Asb6 Ankyrin repeat and SOCS box protein 6, Mus musculus

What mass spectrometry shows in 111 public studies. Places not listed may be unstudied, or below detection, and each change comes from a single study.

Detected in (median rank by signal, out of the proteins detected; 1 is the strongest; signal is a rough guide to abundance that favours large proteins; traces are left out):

- subcutaneous white adipose tissue — rank 150 of 6100 (1 study)
- gonadal adipose tissue — rank 180 of 6400 (1 study)
- tendon — rank 160 of 3600 (1 study)
- quadriceps muscle — rank 230 of 3100 (1 study)
- skeletal muscle — rank 440 of 3600 (5 studies, 100 to 4900)
- iKras PDAC cells — rank 540 of 5100 (1 study)
- bone marrow — rank 1200 of 7600 (2 studies, 630 to 1800)
- reticulocytes — rank 640 of 2000 (1 study)
- Hepa 1-6 cells — rank 1300 of 6100 (2 studies, 440 to 2100)
- large intestine — rank 1700 of 7300 (1 study)
- Pfa1 cells — rank 1400 of 4100 (1 study)
- sciatic nerve — rank 1900 of 6800 (2 studies, 450 to 3400)
- stomach — rank 2000 of 7700 (2 studies, 890 to 3200)
- pelvis — rank 2100 of 6100 (1 study)
- forearm bone — rank 2300 of 6400 (1 study)
- lung — rank 2800 of 9100 (3 studies, 1300 to 6100)
- femur — rank 2400 of 6200 (1 study)
- pluripotent stem cells — rank 2500 of 7000 (1 study)
- glomeruli — rank 3100 of 9700 (1 study)
- gonadal white adipocytes — rank 2900 of 7600 (1 study)
- calvaria — rank 2300 of 4600 (1 study)
- spleen — rank 3100 of 8300 (5 studies, 640 to 5400)
- BV-2 cells — rank 2800 of 6200 (3 studies, 2000 to 4600)
- dorsal root ganglion — rank 3400 of 8800 (2 studies, 3100 to 3800)
- T-cell blasts — rank 2400 of 4100 (1 study)
- neuroblastoma tumor — rank 3400 of 8200 (2 studies, 2800 to 4000)
- somites — rank 3400 of 7500 (1 study)
- NIH-3T3 cells — rank 3300 of 6800 (1 study)
- mini-oocytes — rank 3100 of 6000 (1 study)
- γδT17 cells — rank 3100 of 6100 (1 study)
- Neuro-2a cells — rank 3400 of 7200 (2 studies, 2700 to 4100)
- C2C12 cells — rank 3200 of 6100 (2 studies, 2900 to 3500)
- astrocytes — rank 3300 of 6200 (1 study)
- kidney — rank 3500 of 7000 (2 studies, 1500 to 5500)
- lung adenocarcinoma cells — rank 3100 of 5500 (1 study)
- brain — rank 3700 of 7400 (9 studies, middle half 2500 to 4100)
- embryo head — rank 3800 of 7400 (1 study)
- hippocampus — rank 3800 of 7300 (5 studies, 1300 to 4700)
- anterior presomitic mesoderm — rank 4000 of 7500 (1 study)
- ML-1 cells — rank 3900 of 7000 (1 study)
- immortalized bone marrow-derived macrophages — rank 3300 of 5100 (1 study)
- B16-F10 cells — rank 4100 of 7400 (1 study)
- IMG microglial cells — rank 4300 of 8100 (1 study)
- embryonic stem cells — rank 3900 of 6400 (7 studies, 2500 to 4900)
- cerebellum — rank 3800 of 6000 (1 study)
- bone marrow-derived macrophages — rank 3900 of 6100 (1 study)
- cytotoxic T cells — rank 4000 of 6300 (2 studies, 3800 to 4200)
- MutuDC cells — rank 4100 of 6400 (1 study)
- pancreas — rank 4600 of 7900 (1 study)
- embryonic fibroblasts — rank 4400 of 7300 (8 studies, middle half 3800 to 4600)
- T cells — rank 4500 of 7400 (1 study)
- cerebral cortex — rank 4400 of 7000 (3 studies, 3900 to 4500)
- posterior presomitic mesoderm — rank 4500 of 7400 (1 study)
- podocytes — rank 4600 of 7400 (1 study)
- E0771 cells — rank 4200 of 6000 (1 study)
- CD8+ T cells — rank 4600 of 7100 (5 studies, 3600 to 5000)
- cortex — rank 4600 of 6700 (1 study)
- round spermatids — rank 4800 of 7000 (1 study)
- activated B cells — rank 5100 of 7800 (2 studies, 4700 to 5500)
- hepatoma cells — rank 5400 of 8600 (1 study)
- hippocampal neurons — rank 5400 of 8000 (1 study)
- blood progenitor cells — rank 5700 of 8300 (1 study)

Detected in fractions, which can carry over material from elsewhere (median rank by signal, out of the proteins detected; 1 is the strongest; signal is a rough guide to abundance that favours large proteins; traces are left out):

- gonadal white adipocytes, culture medium — rank 75 of 6900 (1 study)
- brain microvessels, microvascular fragments — rank 2100 of 9100 (1 study)
- hippocampus, cytosol — rank 2100 of 7800 (1 study)
- cerebral cortex, cytosol — rank 2200 of 8200 (1 study)

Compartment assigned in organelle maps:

- cytoplasm — liver

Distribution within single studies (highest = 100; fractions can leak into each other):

- subcutaneous white adipose tissue 100, heart 98, gonadal adipose tissue 79, skeletal muscle 36, down to large intestine 7
- sciatic nerve 100, dorsal root ganglion 8, paw skin 2, dorsal spinal cord 1
- fractions of 4T1 cells: blebbisomes 100, motile vesicles 56, large extracellular vesicles 5, 2800 g pellet 5

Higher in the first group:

- primary B cells from mouse lymph nodes | activated vs naive | 4× (n=3)
- B cells purified from lymph nodes of adult C57BL/6 mice | anti-CD40 + IL-4 (40 h) vs naive | 5.6× (n=3)
- B cells purified from lymph nodes of adult C57BL/6 mice | anti-IgM (40 h) vs naive | 2.7× (n=3)
- B cells purified from lymph nodes of adult C57BL/6 mice | anti-IgM + anti-CD40 (40 h) vs naive | 5.2× (n=3)
- B cells purified from lymph nodes of adult C57BL/6 mice | anti-IgM + anti-CD40 + IL-4 (40 h) vs naive | 4.6× (n=3)
- B cells purified from lymph nodes of adult C57BL/6 mice | anti-IgM + IL-4 (40 h) vs naive | 3.8× (n=3)
- cytoplasmic fraction of bone marrow cells from INR leukemic mice co-cultured with bone marrow endothelial cells | Compound 27 Elovl1 inhibitor (5 days) vs vehicle | 1.8× (n=3)
- primary CD4+ T cells from mice transduced with an empty vector | CD3/CD28 activation for 24 h vs non-stimulated, empty vector | 1.6× (n=4)
- primary CD4+ T cells from mice transduced with an empty vector | CD3/CD28 activation for 48 h vs non-stimulated, empty vector | 1.9× (n=4)
- CD8+ T cells from wild-type mice | CD3/CD28 stimulation for 48 h vs not stimulated, Foxk1 knockout | 2.6× (n=4)
- mouse embryonic stem cells (E14TG2a) differentiated towards epiblast-like cells | 24 h of epiblast-like cell induction vs untreated | 1.9× (n=4)
- mouse embryonic stem cells (E14TG2a) differentiated towards epiblast-like cells | 48 h of epiblast-like cell induction vs untreated | 2.5× (n=4)
- immortalized adult-derived mouse microglial (IMG) cells | LPS (24 h) vs untreated, in wild type cells | 1.9× (n=3)
- immortalized adult-derived mouse microglial (IMG) cells | LPS (24 h) vs untreated, in Kdm5b knockout cells | 1.6× (n=3)
- immortalized mouse macrophages (wild type) | LPS (6 h) vs untreated | 3.7× (n=3)
- immortalized mouse macrophages (wild type) | LPS (24 h) vs untreated | 9× (n=3)
- immortalized mouse macrophages with CRISPR MARCKS knockout | LPS (24 h) vs untreated, in MARCKS knockout cells | 5.8× (n=3)
- mouse kidney medullary (KM) cells | ethanol vs untreated, in wild-type cells | quantified only in WT EtOH (n=3)
- liver tissue of adult male C57BL/6N mice on a high-fat diet | IMT vs vehicle, both on a high-fat diet | 1.6× (n=3)
- cytoplasmic fraction of livers from 3-month-old C57BL/6 mice | p62 T352A knock-in vs p62 wild type, both with hepatocyte Atg7 knockout | 2.7×
- mouse macrophages in culture | Neisseria OMVs (50 µg/mL, 24 h) vs PBS | 2.2× (n=3)
- mouse MBEC4 brain microvascular endothelial cells | low arginine vs normal arginine medium, both with GCN2iB | 1.6× (n=3)
- neural stem cells differentiated in culture from mouse E14 embryonic stem cells | Mettl9 knockout vs wild type | 1.7× (n=3)
- oocytes isolated from mouse ovaries | postnatal day 5 vs day 2 | 1.7× (n=6)
- mouse RAW264.7 macrophage cell line | IFN-γ and LPS (24 h) vs untreated | 2.8× (n=3, technical repeats)

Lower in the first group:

- primary B cells from mouse lymph nodes, activated in culture | rapamycin vs no rapamycin, both with anti-IgM + anti-CD40 + IL-4 | 2.8× (n=3)
- brain of C57BL/6J mice | 4 weeks vs 1 week of age | 1.5× (n=9)
- in vitro activated cytotoxic T lymphocytes from mouse, maintained in IL-2 | Usp30 knockout vs wild type, both restimulated with anti-CD3 for 4.5 h | 1.5× (n=4)
- mouse embryonic fibroblasts and early iPSC colonies during reprogramming with Yamanaka factors | CYLD-deficient vs wild-type, day 3 of reprogramming | 1.6× (n=3)
- medium conditioned for 24 h by gonadal white adipose tissue adipocytes from high-fat-diet-fed mice | medium from Atg7 knockout adipocytes vs medium from wild type adipocytes, both on high-fat diet | 3.7× (n=4)
- neutrophils differentiated from mouse Hoxb8 cells for 4 days vs mouse Hoxb8 cell-derived progenitors, before differentiation | day 4 neutrophils vs day 0 progenitors, control cells | 2.4× (n=3)
- sorted male germ cells from mouse testis | zygotene vs leptotene spermatocytes | 2.2× (n=3)

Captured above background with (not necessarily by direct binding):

- streptavidin pull-downs of biotinylated proteins from isolated cortical blood vessels of adult mice with astrocyte-specific AAV expression | astrocyte TurboID endfoot pull-down vs tdTomato control pull-down, both PBS-injected | quantified only in TurboID PBS (n=3)

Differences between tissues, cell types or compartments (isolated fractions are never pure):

- extracellular vesicles from mouse 4T1 breast cancer cells | MoVes vs small EVs | quantified only in MoVes (n=3)
- extracellular vesicles from mouse 4T1 breast cancer cells | MoVes vs large EVs | 10× higher (n=3)
- Mus musculus | dorsal spinal cord vs dorsal root ganglia | 6.1× lower (n=6)
- Mus musculus nuclear extract | kidney vs liver, ZT10 | 3.6× lower (n=3)
- Mus musculus | pDC vs cDC2 | 1.6× higher (n=4)
- soleus muscle of mice, dissected into parts | tendon vs muscle-tendon junction | quantified only in tendon (n=4)